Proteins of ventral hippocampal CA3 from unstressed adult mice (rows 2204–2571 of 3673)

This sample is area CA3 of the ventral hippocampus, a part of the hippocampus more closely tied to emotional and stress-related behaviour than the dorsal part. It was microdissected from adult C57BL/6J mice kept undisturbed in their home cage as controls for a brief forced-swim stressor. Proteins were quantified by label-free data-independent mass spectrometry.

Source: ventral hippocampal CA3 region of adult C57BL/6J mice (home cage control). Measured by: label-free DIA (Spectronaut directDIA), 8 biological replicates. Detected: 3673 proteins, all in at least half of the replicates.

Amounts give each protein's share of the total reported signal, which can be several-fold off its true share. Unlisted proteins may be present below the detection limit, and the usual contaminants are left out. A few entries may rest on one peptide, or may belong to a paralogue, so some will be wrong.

Rank	Symbol	Abundance (ppm)
2204	Spock1	36
2205	Faf2	36
2206	Mtmr9	36
2207	Ctnnd1	36
2208	Hdlbp	36
2209	Kgd4	36
2210	Smyd5	36
2211	Bola2	36
2212	Cstf3	36
2213	Rabggtb	36
2214	Cfap418	36
2215	Mtap	36
2216	Iqsec3	36
2217	Cacng2	35
2218	Scfd1	35
2219	Arhgap35	35
2220	Glyr1	35
2221	Rcn2	35
2222	Bax	35
2223	Epg5	35
2224	Fcsk	35
2225	Vamp3	35
2226	Babam2	35
2227	Grip1	35
2228	Aimp2	35
2229	Ndufaf3	35
2230	Cisd2	35
2231	Man2c1	35
2232	Tmco1	35
2233	Eif3l	35
2234	Exoc5	35
2235	Vti1b	35
2236	Myh14	35
2237	Emb	35
2238	Pitpnc1	35
2239	Rabep1	34
2240	Cul1	34
2241	Ttc1	34
2242	Osbpl6	34
2243	Igsf21	34
2244	Slc25a10	34
2245	Ppp4r4	34
2246	Timm22	34
2247	Ermn	34
2248	Cnnm1	34
2249	Gng10	34
2250	Nudcd3	34
2251	Comt	34
2252	Atp6v1g1	34
2253	Itgav	34
2254	Fabp7	34
2255	Retreg3	34
2256	Plaa	34
2257	Tm9sf2	34
2258	Drg1	34
2259	Lrrtm1	34
2260	Pgam5	34
2261	Inf2	34
2262	Mapk10	34
2263	Gmds	34
2264	Timm10b	34
2265	Adprs	34
2266	Kcnd2	34
2267	Suclg2	33
2268	Mtss2	33
2269	Stim1	33
2270	Emd	33
2271	Tsc2	33
2272	Picalm	33
2273	Emc8	33
2274	Arhgef6	33
2275	Tmed2	33
2276	Ahsg	33
2277	Dnajb1	33
2278	Ppp2r5a	33
2279	Vps16	33
2280	Ndufaf2	33
2281	Reep1	33
2282	Tusc3	33
2283	Cmtm5	33
2284	Drap1	33
2285	Cd38	33
2286	Itm2b	33
2287	Acbd6	33
2288	Rasgrp1	33
2289	Coq6	33
2290	Ppm1b	33
2291	Dync1i2	33
2292	Chmp1a	33
2293	Endog	32
2294	Hsd17b11	32
2295	Nmt2	32
2296	Avl9	32
2297	Arl6	32
2298	Iscu	32
2299	Rae1	32
2300	Dnajb4	32
2301	Cntfr	32
2302	Trappc9	32
2303	Gpcpd1	32
2304	Ptpn23	32
2305	Pcbp3	32
2306	Ppp2r5b	32
2307	Ermp1	32
2308	Them6	32
2309	Pde6d	32
2310	Arfgef3	32
2311	Nisch	31
2312	Pik3c3	31
2313	Sarm1	31
2314	Rras2	31
2315	Rmdn1	31
2316	Cpsf6	31
2317	Luc7l2	31
2318	Slc39a10	31
2319	Rab8a	31
2320	Clns1a	31
2321	Slc16a1	31
2322	Neo1	31
2323	Snrpa	31
2324	Fkbp5	31
2325	Apeh	31
2326	Slc2a13	31
2327	Itgb1	31
2328	Cope	31
2329	Pitrm1	31
2330	Nucb1	31
2331	Manf	31
2332	Gtpbp1	31
2333	Nrbp2	31
2334	Ttr	31
2335	Czib	31
2336	Hnrnpdl	31
2337	Top1	31
2338	Stxbp3	31
2339	Acan	31
2340	RtcA	31
2341	Lgals1	31
2342	Atg4b	30
2343	Atl2	30
2344	Ppp2r2c	30
2345	Ctsa	30
2346	Svop	30
2347	Acp6	30
2348	Nrp1	30
2349	Ciapin1	30
2350	Lrpap1	30
2351	Urod	30
2352	Mtfr1l	30
2353	Ctnna1	30
2354	Ttc9b	30
2355	Timm10	30
2356	Apba2	30
2357	Lsm4	30
2358	Rab15	30
2359	Srsf10	30
2360	Clint1	30
2361	Cnr1	30
2362	Exoc3	30
2363	Tdrkh	30
2364	Chmp6	30
2365	Acsl4	30
2366	Snrpa1	30
2367	Nudt5	30
2368	Agpat5	30
2369	Maip1	30
2370	Rnf141	30
2371	Ilk	30
2372	Grm2	30
2373	Phospho1	30
2374	Ranbp3	29
2375	Clmn	29
2376	Flna	29
2377	Abcf2	29
2378	Scyl2	29
2379	Stim2	29
2380	Ech1	29
2381	Tppp3	29
2382	Api5	29
2383	Snx6	29
2384	Srp54	29
2385	Eif4g1	29
2386	Daam1	29
2387	Hnrnpul1	29
2388	Ptcd3	29
2389	Dcun1d1	29
2390	Kcnc3	29
2391	Dtna	29
2392	Nol3	29
2393	Dglucy	29
2394	Bcat2	29
2395	Ube2z	29
2396	Asap2	29
2397	Lgi3	29
2398	Ubqln1	29
2399	Lnpk	29
2400	Ptk2	29
2401	Snrnp200	29
2402	Snapin	29
2403	Mcts1	29
2404	Serinc1	29
2405	Akr1b8	28
2406	Acin1	28
2407	Hid1	28
2408	Inpp5j	28
2409	Stx8	28
2410	Psme3	28
2411	Chmp7	28
2412	Adsl	28
2413	Tomm20	28
2414	Golt1b	28
2415	Ndufaf4	28
2416	Adgrl3	28
2417	Rasa3	28
2418	Ddx46	28
2419	Fam234b	28
2420	Tnpo2	28
2421	Ate1	28
2422	Gipc1	28
2423	Dnajc7	28
2424	Bag5	28
2425	Nt5c2	28
2426	Galk2	28
2427	Trnt1	28
2428	Mesd	28
2429	Exoc6b	28
2430	Lztfl1	28
2431	Elavl4	28
2432	Hdhd3	28
2433	Anp32b	28
2434	Itfg1	27
2435	Mboat7	27
2436	Rmnd1	27
2437	Plxnb1	27
2438	Marcksl1	27
2439	Abraxas2	27
2440	Galk1	27
2441	Naa50	27
2442	Gclm	27
2443	Kcnab1	27
2444	Sema7a	27
2445	Aip	27
2446	Vcam1	27
2447	Vkorc1l1	27
2448	Acot2	27
2449	Tspan9	27
2450	Rasgrf1	27
2451	Atxn2l	27
2452	Sbds	27
2453	Grcc10	27
2454	Armt1	27
2455	Hspa13	27
2456	Luc7l3	27
2457	Mgst3	27
2458	Carm1	27
2459	Ccz1	27
2460	Kcna2	27
2461	Atp2c1	27
2462	Clstn1	27
2463	Wdr44	27
2464	Capn1	27
2465	Spock2	26
2466	Erlec1	26
2467	Mical3	26
2468	Mapk9	26
2469	Ckap4	26
2470	Camkk2	26
2471	Gnpda2	26
2472	Wdr91	26
2473	Cadps2	26
2474	Mon2	26
2475	Q91V76	26
2476	Anp32e	26
2477	Bckdha	26
2478	Nsdhl	26
2479	Slc9a1	26
2480	Gtf2i	26
2481	Akt3	26
2482	Dlgap2	26
2483	Hnrnpa0	26
2484	Hccs	26
2485	Stt3b	26
2486	Trim32	26
2487	Cdk14	26
2488	Lzic	26
2489	Flii	26
2490	Mcee	26
2491	Dsp	26
2492	Cars1	26
2493	Rab4a	26
2494	Kif3a	26
2495	Fmnl1	26
2496	Txnrd2	26
2497	Tenm2	26
2498	Prps2	26
2499	Fam98a	26
2500	Selenbp1	26
2501	Cdh11	26
2502	Ssbp1	25
2503	Adissp	25
2504	Hdgfl3	25
2505	Gfer	25
2506	Q8C3W1	25
2507	Mark1	25
2508	Tln1	25
2509	Xkr4	25
2510	Vps13a	25
2511	Pex14	25
2512	F8a1	25
2513	Homer2	25
2514	Tmpo	25
2515	Serpine2	25
2516	Pde4d	25
2517	Shroom2	25
2518	Arl1	25
2519	Vac14	25
2520	Pin1	25
2521	Eif3m	25
2522	Bclaf1	25
2523	Kctd4	25
2524	Sparcl1	25
2525	Gpt2	25
2526	Abhd10	25
2527	Apool	25
2528	Acaca	25
2529	Oscp1	25
2530	Ppp1r2	25
2531	Gnb4	25
2532	Pigk	25
2533	Hcn2	25
2534	Txndc17	25
2535	Cyth2	25
2536	Ipo9	25
2537	Timm8a1	25
2538	Dst	25
2539	Eps15	25
2540	Marchf5	25
2541	Trhde	24
2542	Nt5m	24
2543	Ccdc22	24
2544	Rbp1	24
2545	Pdp1	24
2546	Uba6	24
2547	Rab2b	24
2548	Dock9	24
2549	Tomm40l	24
2550	Rabl6	24
2551	Dap3	24
2552	Mydgf	24
2553	Aarsd1	24
2554	Prepl	24
2555	Mrps23	24
2556	Zranb2	24
2557	Mlc1	24
2558	Acsf3	24
2559	Ilvbl	24
2560	Cdc42se2	24
2561	Mettl26	24
2562	Mapk8ip3	24
2563	Ccdc47	24
2564	Zyx	24
2565	Specc1	24
2566	Glb1	23
2567	FAM120A	23
2568	Smarce1	23
2569	Ncoa5	23
2570	Qki	23
2571	Cacnb3	23